# Dmel\CG14205 (NRF domain-containing protein) in Drosophila melanogaster [Q9VWG4]

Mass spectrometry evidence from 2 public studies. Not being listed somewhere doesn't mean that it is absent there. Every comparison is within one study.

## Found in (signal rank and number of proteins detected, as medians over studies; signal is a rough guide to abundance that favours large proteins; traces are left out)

• larva  no. 1000 of 5000 (1 study)

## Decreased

• P. entomophila infection (16 h) vs uninfected — dissected guts of adult male Drosophila melanogaster — quantified only in male uninfected (n=5)
• P. entomophila infection (16 h) vs uninfected — dissected guts of adult female Drosophila melanogaster — 2.6-fold (n=5)